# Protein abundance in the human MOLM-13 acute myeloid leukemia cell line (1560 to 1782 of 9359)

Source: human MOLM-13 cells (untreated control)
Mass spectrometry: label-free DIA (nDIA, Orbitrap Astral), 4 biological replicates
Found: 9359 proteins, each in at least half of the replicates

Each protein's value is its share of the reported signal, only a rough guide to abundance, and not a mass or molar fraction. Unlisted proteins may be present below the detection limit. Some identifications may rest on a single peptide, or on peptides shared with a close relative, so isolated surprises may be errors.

DIABLO Diablo IAP-binding mitochondrial protein  110 ppm
ACTR3B Actin-related protein 3B  110 ppm
GLYR1 Cytokine-like nuclear factor N-PAC  110 ppm
PAIP1 Polyadenylate-binding protein-interacting protein 1  110 ppm
MRPS31 Small ribosomal subunit protein mS31  110 ppm
UNC45A Protein unc-45 homolog A  110 ppm
OSGEP tRNA N6-adenosine threonylcarbamoyltransferase  110 ppm
SMARCA4 SWI/SNF-related matrix-associated actin-dependent regulator of chromatin subfamily A member 4  110 ppm
ASXL3 Putative Polycomb group protein ASXL3  110 ppm
XPO7 Exportin-7  110 ppm
LGALS9 Galectin-9  110 ppm
GALM Galactose mutarotase  110 ppm
DYNC1LI1 Cytoplasmic dynein 1 light intermediate chain 1  110 ppm
CTSZ Cathepsin Z  110 ppm
BAX Apoptosis regulator BAX  110 ppm
LSM6 U6 snRNA-associated Sm-like protein LSm6  110 ppm
UQCRFS1 Cytochrome b-c1 complex subunit Rieske, mitochondrial  110 ppm
SPART Spartin  110 ppm
NUP160 Nuclear pore complex protein Nup160  110 ppm
TES Testin  110 ppm
SEC24D Protein transport protein Sec24D  110 ppm
SNRPB2 U2 small nuclear ribonucleoprotein B''  110 ppm
SLC25A24 Mitochondrial adenyl nucleotide antiporter SLC25A24  110 ppm
MRPL45 Large ribosomal subunit protein mL45  110 ppm
PYCR2 Pyrroline-5-carboxylate reductase 2  100 ppm
CTBP2 C-terminal-binding protein 2  100 ppm
NUP133 Nuclear pore complex protein Nup133  100 ppm
LSM12 Protein LSM12  100 ppm
TSR1 Pre-rRNA-processing protein TSR1 homolog  100 ppm
S100P Protein S100-P  100 ppm
YTHDF3 YTH domain-containing family protein 3  100 ppm
LANCL1 Glutathione S-transferase LANCL1  100 ppm
RPRD1B Regulation of nuclear pre-mRNA domain-containing protein 1B  100 ppm
SEC63 Translocation protein SEC63 homolog  100 ppm
SAMM50 Sorting and assembly machinery component 50 homolog  100 ppm
AP1M1 AP-1 complex subunit mu-1  100 ppm
PGP Glycerol-3-phosphate phosphatase  100 ppm
DOCK9 Dedicator of cytokinesis protein 9  100 ppm
GFPT1 Glutamine--fructose-6-phosphate aminotransferase [isomerizing] 1  100 ppm
ARFGAP2 ADP-ribosylation factor GTPase-activating protein 2  100 ppm
TMED2 Transmembrane emp24 domain-containing protein 2  100 ppm
LCP2 Lymphocyte cytosolic protein 2  100 ppm
PQBP1 Polyglutamine-binding protein 1  100 ppm
PLPBP Pyridoxal phosphate homeostasis protein  100 ppm
PMVK Phosphomevalonate kinase  100 ppm
PPP3CB Serine/threonine-protein phosphatase 2B catalytic subunit beta isoform  100 ppm
PFN3 Profilin-3  100 ppm
POLR2G DNA-directed RNA polymerase II subunit RPB7  100 ppm
SLC29A1 Equilibrative nucleoside transporter 1  100 ppm
PSIP1 PC4 and SFRS1-interacting protein  100 ppm
POLA1 DNA polymerase alpha catalytic subunit  100 ppm
AP2S1 AP-2 complex subunit sigma  100 ppm
SLC25A10 Mitochondrial dicarboxylate carrier  100 ppm
ATXN2L Ataxin-2-like protein  100 ppm
POLDIP3 Polymerase delta-interacting protein 3  100 ppm
UBQLN4 Ubiquilin-4  100 ppm
OPA1 Dynamin-like GTPase OPA1, mitochondrial  100 ppm
ZCCHC3 Zinc finger CCHC domain-containing protein 3  100 ppm
TOMM6 Mitochondrial import receptor subunit TOM6 homolog  100 ppm
RPP30 Ribonuclease P protein subunit p30  100 ppm
SMCHD1 Structural maintenance of chromosomes flexible hinge domain-containing protein 1  100 ppm
LAMTOR3 Ragulator complex protein LAMTOR3  100 ppm
EXOSC8 Exosome complex component RRP43  100 ppm
BYSL Bystin  100 ppm
SELPLG P-selectin glycoprotein ligand 1  100 ppm
UBE2T Ubiquitin-conjugating enzyme E2 T  100 ppm
PTPN1 Tyrosine-protein phosphatase non-receptor type 1  100 ppm
PPP3R1 Calcineurin subunit B type 1  100 ppm
CHD3 Chromodomain-helicase-DNA-binding protein 3  100 ppm
DHCR7 7-dehydrocholesterol reductase  100 ppm
ATP13A1 Endoplasmic reticulum transmembrane helix translocase  100 ppm
ARHGEF1 Rho guanine nucleotide exchange factor 1  100 ppm
CCAR1 Cell division cycle and apoptosis regulator protein 1  100 ppm
TOMM70 Mitochondrial import receptor subunit TOM70  100 ppm
DNPH1 5-hydroxymethyl-dUMP N-hydrolase  100 ppm
SPTBN1 Spectrin beta chain, non-erythrocytic 1  100 ppm
GSS Glutathione synthetase  100 ppm
NCAPG Condensin complex subunit 3  100 ppm
TOMM34 Mitochondrial import receptor subunit TOM34  100 ppm
PLBD2 Putative phospholipase B-like 2  100 ppm
ECI1 Enoyl-CoA delta isomerase 1, mitochondrial  100 ppm
GNL1 Guanine nucleotide-binding protein-like 1  100 ppm
WBP11 WW domain-binding protein 11  100 ppm
ARFGEF1 Brefeldin A-inhibited guanine nucleotide-exchange protein 1  100 ppm
TM9SF4 Transmembrane 9 superfamily member 4  100 ppm
NUP214 Nuclear pore complex protein Nup214  100 ppm
SCFD1 Sec1 family domain-containing protein 1  100 ppm
SAP18 Histone deacetylase complex subunit SAP18  100 ppm
THOC6 THO complex subunit 6  100 ppm
MDN1 Midasin  100 ppm
NCLN BOS complex subunit NCLN  100 ppm
SLC25A13 Electrogenic aspartate/glutamate antiporter SLC25A13, mitochondrial  99 ppm
GAPVD1 GTPase-activating protein and VPS9 domain-containing protein 1  99 ppm
ITGAE Integrin alpha-E  99 ppm
SON Protein SON  99 ppm
MRPL41 Large ribosomal subunit protein mL41  99 ppm
YES1 Tyrosine-protein kinase Yes  99 ppm
TTC21A Tetratricopeptide repeat protein 21A  99 ppm
CRYZ Quinone oxidoreductase  99 ppm
SF3B4 Splicing factor 3B subunit 4  99 ppm
PPP1R14B Protein phosphatase 1 regulatory subunit 14B  99 ppm
SNX6 Sorting nexin-6  99 ppm
NCBP2 Nuclear cap-binding protein subunit 2  99 ppm
TSNAX Translin-associated protein X  99 ppm
LSM4 U6 snRNA-associated Sm-like protein LSm4  99 ppm
MKKS Alternative protein MKKS  99 ppm
EPS15L1 Epidermal growth factor receptor substrate 15-like 1  99 ppm
HSPBP1 Hsp70-binding protein 1  98 ppm
USP7 Ubiquitin carboxyl-terminal hydrolase 7  98 ppm
TRIM16 Tripartite motif-containing protein 16  98 ppm
AAAS Aladin  98 ppm
HSD17B11 Estradiol 17-beta-dehydrogenase 11  98 ppm
RANBP3 Ran-binding protein 3  98 ppm
UBR4 E3 ubiquitin-protein ligase UBR4  98 ppm
MRPL11 Large ribosomal subunit protein uL11m  98 ppm
RPS4Y1 Small ribosomal subunit protein eS4, Y isoform 1  98 ppm
ACOX1 Peroxisomal acyl-coenzyme A oxidase 1  98 ppm
CTSA Lysosomal protective protein  98 ppm
OSTC Oligosaccharyltransferase complex subunit OSTC  98 ppm
LUC7L Putative RNA-binding protein Luc7-like 1  98 ppm
KDM1A Lysine-specific histone demethylase 1A  98 ppm
OGDH 2-oxoglutarate dehydrogenase complex component E1  98 ppm
AGK Acylglycerol kinase, mitochondrial  98 ppm
NAPG Gamma-soluble NSF attachment protein  98 ppm
MT-ATP6 ATP synthase F(0) complex subunit a  98 ppm
PYCR1 Pyrroline-5-carboxylate reductase 1, mitochondrial  98 ppm
ITGB2 Integrin beta-2  98 ppm
NAXE NAD(P)H-hydrate epimerase  98 ppm
AP3B2 AP-3 complex subunit beta-2  98 ppm
GMFB Glia maturation factor beta  97 ppm
SNTB1 Beta-1-syntrophin  97 ppm
MAK16 Protein MAK16 homolog  97 ppm
WDR36 WD repeat-containing protein 36  97 ppm
POLE4 DNA polymerase epsilon subunit 4  97 ppm
PRKACB cAMP-dependent protein kinase catalytic subunit beta  97 ppm
SEC23IP SEC23-interacting protein  97 ppm
NFS1 Cysteine desulfurase  97 ppm
EXOSC7 Exosome complex component RRP42  96 ppm
HK1 Hexokinase-1  96 ppm
LPCAT2 Lysophosphatidylcholine acyltransferase 2  96 ppm
DYNC1I2 Cytoplasmic dynein 1 intermediate chain 2  96 ppm
GYS1 Glycogen [starch] synthase, muscle  96 ppm
CMC1 COX assembly mitochondrial protein homolog  96 ppm
NIP7 60S ribosome subunit biogenesis protein NIP7 homolog  96 ppm
OGT UDP-N-acetylglucosamine--peptide N-acetylglucosaminyltransferase 110 kDa subunit  96 ppm
CT45A8/CT45A9/CT45A2 Cancer/testis antigen family 45 member A8  96 ppm
UQCRQ Cytochrome b-c1 complex subunit 8  96 ppm
BCAT2 Branched-chain-amino-acid aminotransferase, mitochondrial  96 ppm
SH3KBP1 SH3 domain-containing kinase-binding protein 1  95 ppm
NCAPD2 Condensin complex subunit 1  95 ppm
RAVER1 Ribonucleoprotein PTB-binding 1  95 ppm
DYNLRB1 Dynein light chain roadblock-type 1  95 ppm
PTRH2 Peptidyl-tRNA hydrolase 2, mitochondrial  95 ppm
COPS2 COP9 signalosome complex subunit 2  95 ppm
PRKAR1A cAMP-dependent protein kinase type I-alpha regulatory subunit  95 ppm
ATP6V1G1 V-type proton ATPase subunit G 1  95 ppm
FAM120A Constitutive coactivator of PPAR-gamma-like protein 1  95 ppm
DNAAF5 Dynein axonemal assembly factor 5  95 ppm
HK2 Hexokinase-2  95 ppm
ARL8B ADP-ribosylation factor-like protein 8B  95 ppm
PRPSAP1 Phosphoribosyl pyrophosphate synthase-associated protein 1  95 ppm
MRPL48 Large ribosomal subunit protein mL48  95 ppm
SEC23A Protein transport protein Sec23A  94 ppm
MSH2 DNA mismatch repair protein Msh2  94 ppm
IMP4 U3 small nucleolar ribonucleoprotein protein IMP4  94 ppm
USP39 Ubiquitin carboxyl-terminal hydrolase 39  94 ppm
CADM1 Cell adhesion molecule 1  94 ppm
MAIP1 m-AAA protease-interacting protein 1, mitochondrial  94 ppm
FXR1 RNA-binding protein FXR1  94 ppm
RFC3 Replication factor C subunit 3  94 ppm
GNAS Guanine nucleotide-binding protein G(s) subunit alpha isoforms XLas  94 ppm
TM9SF3 Transmembrane 9 superfamily member 3  94 ppm
MTAP S-methyl-5'-thioadenosine phosphorylase  94 ppm
CHRAC1 Chromatin accessibility complex protein 1  94 ppm
STXBP3 Syntaxin-binding protein 3  94 ppm
PRPF3 U4/U6 small nuclear ribonucleoprotein Prp3  94 ppm
PM20D2 Xaa-Arg dipeptidase  94 ppm
FTL Ferritin light chain  94 ppm
RCOR1 REST corepressor 1  94 ppm
PLOD3 Multifunctional procollagen lysine hydroxylase and glycosyltransferase LH3  94 ppm
UCHL5 Ubiquitin carboxyl-terminal hydrolase isozyme L5  94 ppm
ABHD10 Palmitoyl-protein thioesterase ABHD10, mitochondrial  94 ppm
DDX46 Probable ATP-dependent RNA helicase DDX46  94 ppm
GFPT2 Glutamine--fructose-6-phosphate aminotransferase [isomerizing] 2  94 ppm
HEBP2 Heme-binding protein 2  93 ppm
NIPSNAP2 Protein NipSnap homolog 2  93 ppm
COX7C Cytochrome c oxidase subunit 7C, mitochondrial  93 ppm
BACC1 BPTF-associated chromatin complex component 1  93 ppm
CASP3 Caspase-3  93 ppm
NELFB Negative elongation factor B  93 ppm
TCERG1 Transcription elongation regulator 1  93 ppm
TSG101 Tumor susceptibility gene 101 protein  93 ppm
PPP2R5C Serine/threonine-protein phosphatase 2A 56 kDa regulatory subunit gamma isoform  92 ppm
MRPL15 Large ribosomal subunit protein uL15m  92 ppm
RBM4B RNA-binding protein 4B  92 ppm
KTN1 Kinectin  92 ppm
TUBG1 Tubulin gamma-1 chain  92 ppm
PTGES2 Prostaglandin E synthase 2  92 ppm
PAXBP1 PAX3- and PAX7-binding protein 1  92 ppm
NDUFB3 NADH dehydrogenase [ubiquinone] 1 beta subcomplex subunit 3  92 ppm
MAGT1 Dolichyl-diphosphooligosaccharide--protein glycosyltransferase subunit MAGT1  92 ppm
CYBA Cytochrome b-245 light chain  92 ppm
PFDN4 Prefoldin subunit 4  92 ppm
ICAM3 Intercellular adhesion molecule 3  92 ppm
PTPN11 Tyrosine-protein phosphatase non-receptor type 11  92 ppm
SARS2 Serine--tRNA ligase, mitochondrial  92 ppm
SUCLA2 Succinate--CoA ligase [ADP-forming] subunit beta, mitochondrial  92 ppm
CHERP Calcium homeostasis endoplasmic reticulum protein  91 ppm
CSTF3 Cleavage stimulation factor subunit 3  91 ppm
SCAMP2 Secretory carrier-associated membrane protein 2  91 ppm
SNX2 Sorting nexin-2  91 ppm
YTHDF2 YTH domain-containing family protein 2  91 ppm
GADD45GIP1 Large ribosomal subunit protein mL64  91 ppm
SEC61A2 Protein transport protein Sec61 subunit alpha isoform 2  91 ppm
RGPD4 RanBP2-like and GRIP domain-containing protein 4  91 ppm
TMA7B Translation machinery-associated protein 7B  91 ppm
CAND2 Cullin-associated NEDD8-dissociated protein 2  90 ppm
PDS5A Sister chromatid cohesion protein PDS5 homolog A  90 ppm
LNPEP Leucyl-cystinyl aminopeptidase  90 ppm
AK1 Adenylate kinase isoenzyme 1  90 ppm
SCRIB Protein scribble homolog  90 ppm
HNRNPLL Heterogeneous nuclear ribonucleoprotein L-like  90 ppm
NRAS GTPase NRas  90 ppm